## Citramalic acid

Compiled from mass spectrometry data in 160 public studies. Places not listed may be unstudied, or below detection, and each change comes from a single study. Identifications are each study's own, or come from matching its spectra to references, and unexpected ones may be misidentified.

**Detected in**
• blood plasma (Homo sapiens)	14 studies
• infected red blood cells (Plasmodium falciparum with Homo sapiens)	7 studies
• blood serum (Homo sapiens)	6 studies
• urine (Homo sapiens)	5 studies
• feces (Homo sapiens)	5 studies
• liver (Mus musculus)	5 studies
• blood serum (Mus musculus)	5 studies
• feces (Mus musculus)	4 studies
• cultured cells (Escherichia coli)	3 studies
• cerebrospinal fluid (Homo sapiens)	3 studies
• blood plasma (Mus musculus)	3 studies
• uterine fluid (Bos taurus)	2 studies
• blood serum (Canis lupus familiaris)	2 studies
• red blood cells (Homo sapiens)	2 studies
• lung (Mus musculus)	2 studies
• cultured cells (Saccharomyces cerevisiae)	2 studies
• leaf (Zea mays)	2 studies
• feces (microbial community with Mus musculus)	2 studies
• cultured cells (Acinetobacter johnsonii)	1 study
• cultured cells (Acinetobacter radioresistens)	1 study
• plant tissue (Aconitum carmichaelii)	1 study
• eggs (Aedes albopictus)	1 study
• whole animal (Aphaenogaster picea)	1 study
• inflorescence (Arabidopsis thaliana)	1 study
• leaf (Arabidopsis thaliana)	1 study
• root (Arabidopsis thaliana)	1 study
• cultured cells (Auxenochlorella protothecoides)	1 study
• plant tissue (Bassia scoparia)	1 study
• plant tissue (Begonia cucullata)	1 study
• blood serum (Bos indicus)	1 study
• blood plasma (Bos taurus)	1 study
• cultured cells (Breviolum minutum)	1 study
• L1 larva (Caenorhabditis elegans)	1 study
• several tissues (Callistemon rigidus)	1 study
• cultured cells (Candida albicans)	1 study
• blood plasma (Canis lupus familiaris)	1 study
• blood plasma (Capra hircus)	1 study
• milk (Capra hircus)	1 study
• mixed tissues (Carica papaya)	1 study
• protonema (Ceratodon purpureus)	1 study
• plant tissue (Cercis glabra)	1 study
• plant tissue (Clematis chinensis)	1 study
• several tissues (Coriandrum sativum)	1 study
• mother bulb (Corydalis yanhusuo)	1 study
• son bulb (Corydalis yanhusuo)	1 study
• mixed tissues (Crataegus pinnatifida)	1 study
• plant tissue (Cycas revoluta)	1 study
• whole larva (Danio rerio)	1 study
• larva (Danio rerio)	1 study
• brain (Danio rerio)	1 study
• eye (Danio rerio)	1 study
• fin (Danio rerio)	1 study
• heart (Danio rerio)	1 study
• intestine (Danio rerio)	1 study
• liver (Danio rerio)	1 study
• muscle (Danio rerio)	1 study
• blood serum (Danio rerio)	1 study
• fruit (Eriobotrya japonica)	1 study
• biofilm (Escherichia coli)	1 study
• plant tissue (Forsythia viridissima)	1 study
• pancreas (Homo sapiens)	1 study
• AML cell lines (Homo sapiens)	1 study
• liver (Homo sapiens)	1 study
• keratinocytes (Homo sapiens)	1 study
• pancreatic cyst fluid (Homo sapiens)	1 study
• BeWo cells (Homo sapiens)	1 study
• pluripotent stem cells (Homo sapiens)	1 study
• feces (Homo sapiens with microbial community)	1 study
• saliva (Homo sapiens)	1 study
• blood platelets (Homo sapiens)	1 study
• xenograft tumor (Homo sapiens with Mus musculus)	1 study
• U2OS cells (Homo sapiens)	1 study
• multiple myeloma cells (Homo sapiens)	1 study
• peripheral blood mononuclear cells (Homo sapiens)	1 study
• tumor-associated myeloid cells (Homo sapiens)	1 study
• A549 cells (Homo sapiens)	1 study
• MIA PaCa-2 cells (Homo sapiens)	1 study
• HEK293T cells (Homo sapiens)	1 study
• red blood cells (Homo sapiens with Babesia divergens)	1 study
• A-498 cells (Homo sapiens)	1 study
• UMRC-2 cells (Homo sapiens)	1 study
• UMRC-6 cells (Homo sapiens)	1 study
• cerebellum (Homo sapiens)	1 study
• lymphoblastoid cell lines (Homo sapiens)	1 study
• iPSC-derived forebrain neurons (Homo sapiens)	1 study
• iPSC-derived forebrain excitatory neurons (Homo sapiens)	1 study
• plant tissue (Illicium henryi)	1 study
• edible part (Lactuca sativa)	1 study
• seed (Lens culinaris)	1 study
• whole plant (Leonurus japonicus)	1 study
• liver (Macaca fascicularis)	1 study
• blood serum (Macaca fascicularis)	1 study
• hepatic portal vein serum (Macaca fascicularis)	1 study
• edible part (Malus domestica)	1 study
• fruit (Malus domestica)	1 study
• cecal contents (Mesocricetus auratus)	1 study
• CD8 T cells (Mus musculus)	1 study
• kidney (Mus musculus)	1 study
• feces (Mus musculus with Bacteroides acidifaciens)	1 study
• feces (Mus musculus with Clostridia)	1 study
• feces (Mus musculus with Escherichia coli)	1 study
• blood serum (Mus musculus with Pseudomonas aeruginosa)	1 study
• cecal contents (Mus musculus with Bacteroides thetaiotaomicron with Clostridium sporogenes with Escherichia coli)	1 study
• cecal contents (Mus musculus with Bacteroides thetaiotaomicron with Clostridium sporogenes with Escherichia coli with Clostridioides difficile)	1 study
• hippocampus (Mus musculus)	1 study
• hypothalamus (Mus musculus)	1 study
• medulla (Mus musculus)	1 study
• midbrain (Mus musculus)	1 study
• olfactory bulb (Mus musculus)	1 study
• pons (Mus musculus)	1 study
• thalamus (Mus musculus)	1 study
• basal ganglia (Mus musculus)	1 study
• hematopoietic stem and progenitor cells (Mus musculus)	1 study
• cerebrospinal fluid (Mus musculus)	1 study
• heart ventricle (Mus musculus)	1 study
• skeletal muscle (Mus musculus)	1 study
• subcutaneous adipose tissue (Mus musculus)	1 study
• heart (Mus musculus)	1 study
• tumor-associated myeloid cells (Mus musculus)	1 study
• cecal contents (Mus musculus)	1 study
• bone marrow-derived macrophages (Mus musculus)	1 study
• extraocular muscle (Mus musculus)	1 study
• quadriceps muscle (Mus musculus)	1 study
• microglia (Mus musculus)	1 study
• feces (Mus musculus with Limosilactobacillus reuteri)	1 study
• gastrocnemius muscle (Mus musculus)	1 study
• extensor digitorum longus muscle (Mus musculus)	1 study
• soleus muscle (Mus musculus)	1 study
• lung tumor-derived cell lines (Mus musculus)	1 study
• 3T3-L1 cells (Mus musculus)	1 study
• plant tissue (Nerium oleander)	1 study
• leaf (Nicotiana tabacum)	1 study
• leaf (Nicotiana tabacum with Cucumber mosaic virus)	1 study
• edible part (Ocimum basilicum)	1 study
• leaf (Ocimum basilicum)	1 study
• mixed tissues (Oryza sativa)	1 study
• plant tissue (Persicaria chinensis)	1 study
• fruit (Phoenix dactylifera)	1 study
• plant tissue (Pinellia ternata)	1 study
• cultured cells (Plasmodium falciparum)	1 study
• plant tissue (Platycodon grandiflorus)	1 study
• plant tissue (Pleuropterus multiflorus)	1 study
• fruit (Prunus armeniaca)	1 study
• edible part (Prunus persica)	1 study
• several tissues (Punica granatum)	1 study
• edible part (Pyrus communis)	1 study
• brain (Rattus norvegicus)	1 study
• amniotic fluid (Rattus norvegicus)	1 study
• blood plasma (Rattus norvegicus)	1 study
• liver (Rattus norvegicus)	1 study
• lung (Rattus norvegicus)	1 study
• cerebral cortex (Rattus norvegicus)	1 study
• plant tissue (Rosa multiflora)	1 study
• mixed tissues (Sagittaria trifolia)	1 study
• cultured cells (Salmonella enterica)	1 study
• cultured cells (Salmonella enterica subsp. enterica serovar Typhimurium)	1 study
• plant tissue (Selaginella moellendorffii)	1 study
• edible part (Solanum lycopersicum)	1 study
• fruit (Solanum lycopersicum)	1 study
• edible part (Spinacia oleracea)	1 study
• cultured cells (Staphylococcus aureus)	1 study
• cultured cells (Streptococcus gordonii)	1 study
• cultured cells (Streptococcus mutans)	1 study
• cultured cells (Streptococcus oralis)	1 study
• feces (Sus scrofa)	1 study
• feces (Sus scrofa with Escherichia coli)	1 study
• cultured cells (Symbiodinium microadriaticum)	1 study
• flag leaf (Triticum aestivum)	1 study
• seed (Vigna unguiculata)	1 study
• wine (Vitis vinifera)	1 study
• gut (microbial community with Mus musculus)	1 study
• small intestine contents (microbial community with Mus musculus)	1 study
• stromatolite mat (microbial community)	1 study
• dental plaque (microbial community with Homo sapiens)	1 study
• cultured cells (microbial community)	1 study

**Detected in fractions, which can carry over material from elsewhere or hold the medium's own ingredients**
• cultured cells, culture medium (Acinetobacter johnsonii)	1 study
• cultured cells, culture medium (Acinetobacter radioresistens)	1 study
• cultured cells, culture medium (Escherichia coli)	1 study
• cardiac fibroblasts, culture medium (Homo sapiens)	1 study
• erythrocyte culture medium, culture medium (Homo sapiens)	1 study
• erythrocyte culture medium, culture medium (Homo sapiens with Babesia divergens)	1 study
• lymphoblastoid cell lines, culture medium (Homo sapiens)	1 study
• HL-1 cells, culture medium (Mus musculus)	1 study
• culture medium (Mus musculus)	1 study

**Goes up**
• day 7 of differentiation vs day 0, control siRNA, in mouse 3T3-L1 cells: 5.5× (n=3)
• dimethyl-α-KG vs none, Idh3b siRNA, day 7 of differentiation, in mouse 3T3-L1 cells: 2× (n=3)
• diabetic vs healthy, in serum of pet dogs: 2.4× (n=12)
• diabetic vs healthy, both fasted, in serum of adult dogs: 2.2× (n=15)
• diabetic vs healthy, both fed, in serum of adult dogs: 1.9× (n=12)
• diabetic vs healthy, both fasted, in serum of pet dogs: 2.1× (n=9)
• fiber-rich vs fiber-free diet, both colonized with 14SM, in cecal contents of BALB/c mice colonized with a 14-member synthetic human gut microbiota: quantified only in 14SM fiber-rich (n=4)
• white-fleshed vs orange-fleshed cultivars, in fruit flesh of loquat cultivars: 1.5× (n=7)
• atovaquone (10x IC50, 2.5 h) vs untreated, in MACS-purified trophozoite-stage Plasmodium falciparum 3D7-infected human red blood cells: 1.7× (n=3)
• germinated 24 h (30 °C, 6 h light, 110% water) vs soaked 5 h, in seeds of cowpea (Vigna unguiculata): 1.8× (n=3)
• combined drought and nitrogen deficiency vs well watered nitrogen sufficient, in shoots of Arabidopsis thaliana accession Col-0: 1.6× (n=8)
• cows that later developed metritis vs cows that did not, at calving, in uterine fluid of Holstein dairy cows: 1.6× (n=52)

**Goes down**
• Idh3b siRNA vs control siRNA, day 7 of differentiation, in mouse 3T3-L1 cells: 4.4× (n=3)
• 0.25% MgSO4 vs 0.01% MgSO4, in biofilms of Escherichia coli grown for 72 h in CFA medium: 1.6× (n=5)
• 0.40% MgSO4 vs 0.01% MgSO4, in biofilms of Escherichia coli grown for 72 h in CFA medium: 2.7× (n=5)
• 0.50% MgSO4 vs 0.01% MgSO4, in biofilms of Escherichia coli grown for 72 h in CFA medium: 2.1× (n=5)
• 24 h fasted vs fed, both saline-treated, in serum of adult male mice: 5.3× (n=4)
• cachectic vs non-cachectic C26 tumor, both on isocaloric feeding, in serum of adult male CD2F1 mice bearing C26 colon carcinoma tumors: 1.7× (n=10)
• VISA mutant 2 vs parent strain MM66, in cells of Staphylococcus aureus hVISA strain MM66: quantified only in MM66 parent (n=3)
• 5% D-tagatose vs no D-tagatose, both with 0.2% glucose, in Streptococcus gordonii DL1 cells grown in chemically defined medium with 0.2% glucose: 2.2× (n=4)
• MOPS rich medium vs MOPS minimal medium, growth stages pooled, in Escherichia coli BW25113 cells grown in MOPS rich medium vs Escherichia coli BW25113 cells grown in MOPS minimal medium with glucose: 5.7× (n=12)
• 2 h methionine removal vs 0 h (methionine-supplemented), in met6 knockout Saccharomyces cerevisiae CEN.PK cells: 3.1× (n=3)
• 4 h methionine removal vs 0 h (methionine-supplemented), in met6 knockout Saccharomyces cerevisiae CEN.PK cells: 3.4× (n=3)
• 15 h methionine removal vs 0 h (methionine-supplemented), in met6 knockout Saccharomyces cerevisiae CEN.PK cells: 4.7× (n=3)
• 37 °C vs 30 °C growth temperature, in co-culture of Lentilactobacillus kefiri and Lactobacillus kefiranofaciens cells grown in MRS medium: 2.4× (n=10)
• antibiotic mix plus Triton X-100 vs untreated, in Breviolum minutum cultures (strain RT2) grown in F/2 medium: 2.1× (n=5)
• Escherichia coli colonization vs germ-free, in feces of germ-free C57BL/6 mice: 2.5× (n=3)
• DSS plus GOS and L. reuteri vs DSS alone, in feces of 8-week-old male C57BL/6 mice: 2.8× (n=6)
• ketogenic diet vs standard diet, in feces of AOM/DSS-treated C57BL/6 mice with a humanized gut microbiome: 2× (n=8)
• CHCHD10 S59L/+ knock-in vs wild type, in heart of symptomatic mice: 1.5× (n=12)
• MuRF1 shRNA vs scrambled shRNA, no stretch, in culture medium of HL-1 atrial cardiomyocyte cells transduced with MuRF1 shRNA adenovirus vs culture medium of HL-1 atrial cardiomyocyte cells transduced with scrambled shRNA adenovirus: quantified only in Scramble no stretch (n=6)
• fragile X syndrome vs isogenic control, in human iPSC-derived forebrain excitatory neurons after 4 weeks of maturation: 1.9× (n=3)
• moderate hyperglycemia (streptozotocin diabetes, intensive insulin) vs non-diabetic control, in kidney cortex of male Sprague Dawley rats: 2.2× (n=12)
• moderate hyperglycemia (intensive insulin) vs severe hyperglycemia (standard insulin) in streptozotocin diabetes, in kidney cortex of male Sprague Dawley rats: 2.5× (n=12)
• starvation (4 h) vs feeding (4 h), both empty vector RNAi, in L1 larvae of Caenorhabditis elegans: 1.6× (n=3)
• ndufs2-/- vs wild type, in whole 7-day-old zebrafish larvae: 2.1× (n=3)
• M-CMV infection (white chlorosis stage) vs uninfected control, in leaves of Nicotiana tabacum (White Burley) plants: 6.3× (n=4)
• hyperoxia (>95% O2) vs room air, saline-treated, in lungs of adult female C57BL/6 mice: 2.1× (n=3)
• maturity period vs expansion period, in mother bulbs of field-grown Corydalis yanhusuo: 1.9× (n=3)